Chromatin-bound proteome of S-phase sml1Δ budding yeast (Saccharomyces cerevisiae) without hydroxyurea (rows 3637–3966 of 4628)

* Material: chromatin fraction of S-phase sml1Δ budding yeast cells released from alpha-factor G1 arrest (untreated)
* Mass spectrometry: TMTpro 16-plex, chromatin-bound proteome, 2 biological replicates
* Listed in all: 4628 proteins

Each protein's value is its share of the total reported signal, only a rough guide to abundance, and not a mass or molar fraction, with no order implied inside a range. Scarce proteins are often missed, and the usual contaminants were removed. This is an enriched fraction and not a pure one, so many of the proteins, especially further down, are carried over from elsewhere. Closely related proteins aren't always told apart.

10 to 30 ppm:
Gene	Name	Usual location
ABZ2	Aminodeoxychorismate lyase	cytoplasm
ADP1	Probable ATP-dependent permease	endoplasmic reticulum
AEP3	ATPase expression protein 3	mitochondrion
AIM18	Altered inheritance of mitochondria protein 18, mitochondrial	mitochondrion
AIM2	Protein AIM2	cytoplasm
AIM25	Altered inheritance rate of mitochondria protein 25	mitochondrion
AIM29	Altered inheritance rate of mitochondria protein 29	cytoplasm
AIM39	Altered inheritance of mitochondria protein 39, mitochondrial	mitochondrion
AIM6	Altered inheritance of mitochondria protein 6	
ALD2	Aldehyde dehydrogenase [NAD(P)+] 1	cytoplasm
ALG6	Dolichyl pyrophosphate Man9GlcNAc2 alpha-1,3-glucosyltransferase	endoplasmic reticulum
APA2	Diadenosine 5',5'''-P1,P4-tetraphosphate phosphorylase 2	cytoplasm and nucleus
APM2	Adaptin medium chain homolog APM2	Golgi and early endosome membrane
ARE1	Sterol O-acyltransferase 1	endoplasmic reticulum
ARO10	Transaminated amino acid decarboxylase	cytoplasm
ATF1	Alcohol O-acetyltransferase 1	lipid droplet and endoplasmic reticulum
ATG18	Autophagy-related protein 18	preautophagosomal structure membrane and vacuole
ATG29	Autophagy-related protein 29	preautophagosomal structure
ATG9	Autophagy-related protein 9	preautophagosomal structure membrane and cytoplasmic vesicle membrane
ATP18	ATP synthase subunit J, mitochondrial	mitochondrion
BDH2	Probable diacetyl reductase [(R)-acetoin forming] 2	cytoplasm and nucleus
BET2	Geranylgeranyl transferase type-2 subunit beta	
BMT5	25S rRNA (uridine(2634)-N(3))-methyltransferase	nucleus and nucleolus
BNA7	Kynurenine formamidase	
BOL1	BolA-like protein 1	mitochondrion
BRE4	Protein BRE4	membrane
BSC2	Bypass of stop codon protein 2	lipid droplet and membrane
BTS1	Geranylgeranyl pyrophosphate synthase BTS1	cytoplasm
BUD9	Bud site selection protein 9	cell membrane and bud neck
CAB5	Dephospho-CoA kinase CAB5	endoplasmic reticulum and mitochondrion
CAT2	Carnitine O-acetyltransferase, mitochondrial	mitochondrion and peroxisome
CBS2	Cytochrome B translational activator CBS2	mitochondrion
CBT1	Cytochrome b termination protein 1	mitochondrion
CDC36	General negative regulator of transcription subunit 2	cytoplasm and nucleus
CDC40	Pre-mRNA-processing factor 17	nucleus
CDC6	Cell division control protein 6	nucleus and chromosome
CFD1	Cytosolic Fe-S cluster assembly factor CFD1	cytoplasm
CGR1	rRNA-processing protein CGR1	nucleus and nucleolus
CHS2	Chitin synthase 2	membrane
CHS7	Chitin synthase export chaperone	endoplasmic reticulum
CIN2	Tubulin-specific chaperone C	cytoplasm and cytoskeleton
CLN2	G1/S-specific cyclin CLN2	
CMC2	COX assembly mitochondrial protein 2	mitochondrion
COS8	Protein COS8	membrane
COT1	Vacuolar zinc transporter COT1	vacuole
COX11	Cytochrome c oxidase assembly protein COX11, mitochondrial	mitochondrion
COX12	Cytochrome c oxidase subunit 12, mitochondrial	mitochondrion
COX4	Cytochrome c oxidase subunit 4, mitochondrial	mitochondrion
CSE2	Mediator of RNA polymerase II transcription subunit 9	nucleus
CSH1	Mannosyl phosphorylinositol ceramide synthase CSH1	vacuole
CSN9	COP9 signalosome complex subunit 9	cytoplasm and nucleus
CTL1	Polynucleotide 5'-triphosphatase CTL1	cytoplasm and nucleus
CTM1	Cytochrome c lysine N-methyltransferase 1	cytoplasm and cytosol
CUE1	Coupling of ubiquitin conjugation to ER degradation protein 1	endoplasmic reticulum
CWC27	Peptidyl-prolyl isomerase CWC27	cytoplasm and nucleus
CYB2	L-lactate dehydrogenase (cytochrome)	mitochondrion
CYB5	Cytochrome b5	endoplasmic reticulum and microsome membrane
CYC1	Cytochrome c isoform 1	mitochondrion
CYC7	Cytochrome c isoform 2	mitochondrion
DAM1	DASH complex subunit DAM1	nucleus and cytoplasm
DAS1	F-box protein DAS1	
DCD1	Deoxycytidylate deaminase	
DCN1	Defective in cullin neddylation protein 1	
DGA1	Diacylglycerol O-acyltransferase 1	lipid droplet and endoplasmic reticulum
DIA1	Protein DIA1	cytoplasm
DIA4	Serine--tRNA ligase, mitochondrial	mitochondrion
DIE2	Dol-P-Glc:Glc(2)Man(9)GlcNAc(2)-PP-Dol alpha-1,2-glucosyltransferase	endoplasmic reticulum
DOC1	Anaphase-promoting complex subunit DOC1	cytoplasm and nucleus
DPP1	Diacylglycerol pyrophosphate phosphatase 1	vacuole
DSK2	Ubiquitin domain-containing protein DSK2	nucleus
DUG3	Probable glutamine amidotransferase DUG3	cytoplasm
ECM15	UPF0045 protein ECM15	cytoplasm and nucleus
ECM9	Protein ECM9	
EFM3	Protein-lysine N-methyltransferase EFM3	cytoplasm
EMA19	Efficient mitochondria targeting-associated protein 19	endoplasmic reticulum
EMC5	ER membrane protein complex subunit 5	endoplasmic reticulum
EMP70	Transmembrane 9 superfamily member 1	endosome membrane and vacuole
ENV9	Probable oxidoreductase ENV9	lipid droplet and membrane
EOS1	N-glycosylation protein EOS1	endoplasmic reticulum
ERG2	C-8 sterol isomerase ERG2	endoplasmic reticulum
ERP5	Protein ERP5	endoplasmic reticulum
ERV29	ER-derived vesicles protein ERV29	endoplasmic reticulum
EXG1	Glucan 1,3-beta-glucosidase I/II	secreted and cell wall
FET5	Iron transport multicopper oxidase FET5	cell membrane
FEX1	Fluoride export protein 1	cell membrane
FIR1	Factor interacting with REF2	bud neck
FMN1	Riboflavin kinase	microsome and mitochondrion
FMP23	Protein FMP23, mitochondrial	mitochondrion
FMP25	Protein FMP25, mitochondrial	mitochondrion
FMP46	Putative redox protein FMP46, mitochondrial	mitochondrion
FZO1	Mitofusin FZO1	mitochondrion
GCV3	Glycine cleavage system H protein, mitochondrial	mitochondrion
GET1	Golgi to ER traffic protein 1	endoplasmic reticulum and Golgi
GID12	GID complex associated protein 12	
GLO2	Hydroxyacylglutathione hydrolase, cytoplasmic isozyme	cytoplasm
GPI8	GPI-anchor transamidase	endoplasmic reticulum
GUD1	Probable guanine deaminase	cytoplasm
HEM4	Uroporphyrinogen-III synthase	
HIS2	Histidinol-phosphatase	
HIS3	Imidazoleglycerol-phosphate dehydratase	
HOF1	Cytokinesis protein 2	cytoplasm and cytoskeleton
HRI1	Protein HRI1	cytoplasm and nucleus
HST4	NAD-dependent histone deacetylase HST4	nucleus
HTD2	Hydroxyacyl-thioester dehydratase type 2, mitochondrial	mitochondrion
IAH1	Isoamyl acetate-hydrolyzing esterase	
ICE2	Protein ICE2	endoplasmic reticulum
IDP2	Isocitrate dehydrogenase [NADP] cytoplasmic	cytoplasm
INM2	Inositol monophosphatase 2	
IRC25	Proteasome chaperone 3	
IRC7	Putative cystathionine beta-lyase	
IRC8	Uncharacterized protein IRC8	membrane
ISU2	Iron sulfur cluster assembly protein 2, mitochondrial	mitochondrion
JHD2	Histone demethylase JHD2	nucleus
KRE29	DNA repair protein KRE29	nucleus and cytoplasm
KRE6	Beta-glucan synthesis-associated protein KRE6	Golgi
LCB3	Dihydrosphingosine 1-phosphate phosphatase LCB3	endoplasmic reticulum
LDO16	Lipid droplet organization protein LDO16	endoplasmic reticulum and lipid droplet
LNP1	Endoplasmic reticulum junction formation protein lunapark	endoplasmic reticulum
LPL1	Lipid droplet phospholipase 1	lipid droplet and membrane
LSM6	LSM complex subunit LSM6	cytoplasm and nucleus
LTO1	Protein LTO1	nucleus
LYP1	Lysine-specific permease	membrane
MAK32	Protein MAK32	
MDH2	Malate dehydrogenase, cytoplasmic	cytoplasm
MDM1	Structural protein MDM1	cytoplasm
MED6	Mediator of RNA polymerase II transcription subunit 6	nucleus
MHO1	MEMO1 family protein MHO1	cytoplasm and nucleus
MIC12	MICOS complex subunit MIC12	mitochondrion
MMR1	Mitochondrial MYO2 receptor-related protein 1	bud tip and bud neck
MMS2	Ubiquitin-conjugating enzyme variant MMS2	
MND2	Anaphase-promoting complex subunit MND2	
MNS1	Endoplasmic reticulum mannosyl-oligosaccharide 1,2-alpha-mannosidase	endoplasmic reticulum
MNT3	Alpha-1,3-mannosyltransferase MNT3	Golgi
MPO1	2-hydroxy-palmitic acid dioxygenase MPO1	endoplasmic reticulum
MRM2	rRNA methyltransferase 2, mitochondrial	mitochondrion
MRP21	Small ribosomal subunit protein bS21m	mitochondrion
MRPL31	Large ribosomal subunit protein mL60	mitochondrion
MRPL32	Large ribosomal subunit protein bL32m	mitochondrion
MRPL33	Large ribosomal subunit protein uL30m	mitochondrion
MRPL38	Large ribosomal subunit protein uL14m	mitochondrion
MRPL50	Large ribosomal subunit protein bL9m	mitochondrion
MRPL51	Large ribosomal subunit protein mL43	mitochondrion
MRPS16	Small ribosomal subunit protein bS16m	mitochondrion
MSS18	Protein MSS18	mitochondrion
MST27	Multicopy suppressor of SEC21 protein 27	endoplasmic reticulum and Golgi
MTQ1	Mitochondrial MRF1 N(5)-glutamine methyltransferase MTQ1	mitochondrion
MTQ2	eRF1 methyltransferase catalytic subunit MTQ2	cytoplasm and nucleus
MTR2	mRNA transport regulator MTR2	nucleus
MUP1	High-affinity methionine permease	membrane
MXR2	Peptide methionine sulfoxide reductase 2	
NBR9	Endonuclease NBR9	cytoplasm
NCR1	NPC intracellular sterol transporter 1-related protein 1	vacuole
NEM1	Nuclear envelope morphology protein 1	endoplasmic reticulum and nucleus
NFI1	E3 SUMO-protein ligase SIZ2	nucleus
NGL1	RNA exonuclease NGL1	mitochondrion
NNR1	NAD(P)H-hydrate epimerase	cytoplasm and mitochondrion
NNR2	ATP-dependent (S)-NAD(P)H-hydrate dehydratase	cytoplasm
NSG2	Protein NSG2	endoplasmic reticulum
NTF2	Nuclear transport factor 2	cytoplasm
NTG2	Endonuclease III homolog 2	nucleus
OCA5	Oxidant-induced cell-cycle arrest protein 5	cytoplasm
OCA6	Putative tyrosine-protein phosphatase OCA6	cytoplasm
ODC1	Mitochondrial 2-oxodicarboxylate carrier 1	mitochondrion
OMA1	Mitochondrial metalloendopeptidase OMA1	mitochondrion
OPI10	Protein OPI10	cytoplasm and nucleus
OPI3	Phosphatidyl-N-methylethanolamine N-methyltransferase	endoplasmic reticulum and mitochondrion
OST5	Dolichyl-diphosphooligosaccharide--protein glycosyltransferase subunit OST5	endoplasmic reticulum
PAD1	Flavin prenyltransferase PAD1, mitochondrial	mitochondrion
PAM18	Mitochondrial import inner membrane translocase subunit TIM14	mitochondrion
PCD1	Peroxisomal coenzyme A diphosphatase 1, peroxisomal	peroxisome
PET112	Glutamyl-tRNA(Gln) amidotransferase subunit B, mitochondrial	mitochondrion
PET20	Protein PET20, mitochondrial	mitochondrion
PEX12	Peroxisome assembly protein 12	peroxisome
PEX14	Peroxisomal membrane protein PEX14	peroxisome
PEX3	Peroxisomal biogenesis factor 3	peroxisome
PEX30	Peroxisomal membrane protein PEX30	peroxisome
PFA5	Palmitoyltransferase PFA5	membrane
PFK27	6-phosphofructo-2-kinase 2	
PHO87	Inorganic phosphate transporter PHO87	membrane
PIG1	Serine/threonine-protein phosphatase 1 regulatory subunit PIG1	
PKR1	V-type ATPase assembly factor PKR1	endoplasmic reticulum
PLM2	Protein PLM2	nucleus
PML1	Pre-mRNA leakage protein 1	cytoplasm and nucleus
PMT6	Dolichyl-phosphate-mannose--protein mannosyltransferase 6	endoplasmic reticulum
PNS1	Protein PNS1	cell membrane
PNT1	Pentamidine resistance factor, mitochondrial	mitochondrion
POG1	Transcriptional activator POG1	nucleus
POP3	Ribonucleases P/MRP protein subunit POP3	nucleus
POP7	Ribonucleases P/MRP protein subunit POP7	nucleus
PPA2	Inorganic pyrophosphatase, mitochondrial	mitochondrion
PPG1	Serine/threonine-protein phosphatase PP2A-like PPG1	
PPQ1	Serine/threonine-protein phosphatase PPQ	
PRM1	Plasma membrane fusion protein PRM1	cell membrane
PRP38	Pre-mRNA-splicing factor 38	nucleus
QCR10	Cytochrome b-c1 complex subunit 10, mitochondrial	mitochondrion
QCR8	Cytochrome b-c1 complex subunit 8, mitochondrial	mitochondrion
QDR3	Quinidine resistance protein 3	cell membrane
RBD2	Rhomboid-type serine protease 2	Golgi
RDR1	Protein RDR1	nucleus
REG1	Resistance to glucose repression protein 1	nucleus
RER1	Protein RER1	Golgi
RHO2	GTP-binding protein RHO2	cell membrane
RHO4	GTP-binding protein RHO4	cell membrane
RKM2	Ribosomal lysine N-methyltransferase 2	
RKM5	Ribosomal lysine N-methyltransferase 5	
RMD8	Sporulation protein RMD8	membrane
RNH201	Ribonuclease H2 subunit A	cytoplasm and nucleus
ROG3	Protein ROG3	
ROM1	RHO1 GDP-GTP exchange protein 1	
ROX3	Mediator of RNA polymerase II transcription subunit 19	nucleus
RPL26A	Large ribosomal subunit protein uL24A	cytoplasm
RPL31B	Large ribosomal subunit protein eL31B	cytoplasm
RPL33B	Large ribosomal subunit protein eL33B	cytoplasm
RPL40B	Ubiquitin-ribosomal protein eL40B fusion protein	cytoplasm and nucleus
RRG8	Required for respiratory growth protein 8, mitochondrial	mitochondrion
RRG9	Required for respiratory growth protein 9, mitochondrial	mitochondrion
RRI1	COP9 signalosome complex subunit 5	cytoplasm and nucleus
RRN3	RNA polymerase I-specific transcription initiation factor RRN3	nucleus
RRP46	Exosome complex component RRP46	cytoplasm and nucleus
RRT8	Outer spore wall protein RRT8	prospore membrane and lipid droplet
RSA1	Ribosome assembly 1 protein	nucleus
SAS2	Histone acetyltransferase SAS2	cytoplasm and nucleus
SAW1	Single-strand annealing weakened protein 1	nucleus
SBA1	Co-chaperone protein SBA1	
SBH2	Protein transport protein SBH2	endoplasmic reticulum
SCW4	Probable family 17 glucosidase SCW4	secreted and cell wall
SDH4	Succinate dehydrogenase [ubiquinone] cytochrome b small subunit, mitochondrial	mitochondrion
SEC20	Protein transport protein SEC20	endoplasmic reticulum
SED5	Integral membrane protein SED5	membrane and Golgi
SEI1	Seipin	endoplasmic reticulum
SEO1	Probable transporter SEO1	membrane
SER2	Phosphoserine phosphatase	
SIL1	Nucleotide exchange factor SIL1	endoplasmic reticulum
SIT1	Siderophore iron transporter 1	endosome membrane
SKG1	Suppressor of lethality of KEX2 GAS1 double null mutant protein 1	cell membrane and bud membrane
SLG1	Protein SLG1	cell membrane
SLM4	Protein SLM4	vacuole
SMM1	tRNA-dihydrouridine(20) synthase [NAD(P)+]	cytoplasm and nucleus
SMP1	Transcription factor SMP1	nucleus
SNC1	Synaptobrevin homolog 1	endomembrane system
SNN1	Biogenesis of lysosome-related organelles complex 1 subunit SNN1	endosome
SNT309	Pre-mRNA-splicing factor SNT309	nucleus
SOL1	6-phosphogluconolactonase-like protein 1	cytoplasm and nucleus
SPC1	Signal peptidase complex subunit 1	endoplasmic reticulum
SPC19	DASH complex subunit SPC19	nucleus and cytoplasm
SPP2	Pre-mRNA-splicing factor SPP2	cytoplasm and nucleus
SPT4	Transcription elongation factor SPT4	nucleus and chromosome
SSA3	Heat shock protein SSA3	cytoplasm
SSB2	Ribosome-associated molecular chaperone SSB2	cytoplasm
SSK1	Osmolarity two-component system protein SSK1	cytoplasm
STE18	Guanine nucleotide-binding protein subunit gamma	membrane
STE50	Protein STE50	
SUI1	Eukaryotic translation initiation factor eIF-1	
SWD3	COMPASS component SWD3	nucleus and chromosome
TAT2	Tryptophan permease	membrane
TDA5	Uncharacterized oxidoreductase TDA5	mitochondrion
TEM1	Protein TEM1	
TFS1	Carboxypeptidase Y inhibitor	cytoplasm
THI6	Thiamine biosynthetic bifunctional enzyme	
THI7	Thiamine transporter	membrane
TIM10	Mitochondrial import inner membrane translocase subunit TIM10	mitochondrion
TIM8	Mitochondrial import inner membrane translocase subunit TIM8	mitochondrion
TLG2	t-SNARE affecting a late Golgi compartment protein 2	Golgi and endosome membrane
TMN3	Transmembrane 9 superfamily member 3	Golgi
TOM22	Mitochondrial import receptor subunit TOM22	mitochondrion
TOS3	Serine/threonine-protein kinase TOS3	
TPM2	Tropomyosin-2	cytoplasm and cytoskeleton
TPO4	Polyamine transporter 4	cell membrane
TRM11	tRNA (guanine(10)-N(2))-methyltransferase	cytoplasm
TRM9	tRNA (carboxymethyluridine(34)-5-O)-methyltransferase	cytoplasm and nucleus
TRS23	Trafficking protein particle complex subunit 23	Golgi and endoplasmic reticulum
TRS85	Trafficking protein particle complex III-specific subunit 85	preautophagosomal structure
TUS1	Rho1 guanine nucleotide exchange factor TUS1	
TVP23	Golgi apparatus membrane protein TVP23	Golgi
TY1A-H	Transposon Ty1-H Gag polyprotein	cytoplasm
UBC4	Ubiquitin-conjugating enzyme E2 4	
UBC9	SUMO-conjugating enzyme UBC9	nucleus
UBP9	Ubiquitin carboxyl-terminal hydrolase 9	
UBX3	UBX domain-containing protein 3	cytoplasm
UGA2	Succinate-semialdehyde dehydrogenase [NADP(+)]	cytoplasm
UGO1	Mitochondrial fusion and transport protein UGO1	mitochondrion
USE1	Protein transport protein USE1	endoplasmic reticulum
VAB2	Biogenesis of lysosome-related organelles complex 1 subunit VAB2	cytoplasmic vesicle and cytoplasm
VFA1	VPS4-associated protein 1	cytoplasm and endosome
VNX1	Low affinity vacuolar monovalent cation/H(+) antiporter	vacuole
VPS25	Vacuolar protein-sorting-associated protein 25	cytoplasm and endosome membrane
VPS62	Vacuolar protein sorting-associated protein 62	membrane
WSC2	Cell wall integrity and stress response component 2	cell membrane
WWM1	WW domain-containing protein WWM1	cytoplasm and nucleus
YBR053C	Uncharacterized protein YBR053C	
YBR062C	Uncharacterized RING finger protein YBR062C	
YBR085C-A	Uncharacterized protein YBR085C-A	cytoplasm and nucleus
YBR096W	Probable thioesterase YBR096W	
YCT1	High affinity cysteine transporter	cell membrane and endoplasmic reticulum
YDR090C	Uncharacterized membrane protein YDR090C	cell membrane
YDR109C	D-ribulokinase YDR109C	
YDR222W	SVF1-like protein YDR222W	cytoplasm
YDR306C	F-box protein YDR306C	
YDR476C	Uncharacterized protein YDR476C	endoplasmic reticulum
YEH1	Sterol esterase 1	lipid droplet and membrane
YEL1	Guanine-nucleotide exchange factor YEL1	cytoplasm and cell membrane
YER134C	Putative magnesium-dependent phosphatase YER134C	cytoplasm and nucleus
YER152C	Uncharacterized protein YER152C	
YFH7	ATP-dependent kinase YFH7	
YGK1	5'-deoxynucleotidase YGK1	
YGK3	Glycogen synthase kinase-3 homolog YGK3	
YGR021W	Probable transcriptional regulatory protein HAH1	mitochondrion
YGR042W	Uncharacterized protein YGR042W	
YGR117C	Uncharacterized protein YGR117C	
YGR127W	Uncharacterized protein YGR127W	
YHL018W	Putative pterin-4-alpha-carbinolamine dehydratase	
YIL055C	Uncharacterized protein YIL055C	
YIR042C	Uncharacterized protein YIR042C	
YJR039W	Uncharacterized protein YJR039W	
YJR096W	Uncharacterized oxidoreductase YJR096W	
YKE2	Prefoldin subunit 6	nucleus
YLR118C	Acyl-protein thioesterase 1	cytoplasm and nucleus
YLR257W	Uncharacterized protein YLR257W	cytoplasm
YMR074C	Uncharacterized protein YMR074C	
YMR090W	UPF0659 protein YMR090W	cytoplasm
YNL165W	Uncharacterized protein YNL165W	
YOL036W	Uncharacterized protein YOL036W	
YOR238W	Uncharacterized protein YOR238W	cytoplasm
YOR304C-A	Uncharacterized protein YOR304C-A	cytoplasm and bud
YPL107W	UPF0651 protein YPL107W, mitochondrial	mitochondrion
YPL247C	WD repeat-containing protein YPL247C	cytoplasm and nucleus
YPR011C	Uncharacterized mitochondrial carrier YPR011C	mitochondrion
YTH1	mRNA 3'-end-processing protein YTH1	nucleus
YUR1	Probable mannosyltransferase YUR1	Golgi
YVC1	Calcium channel YVC1	vacuole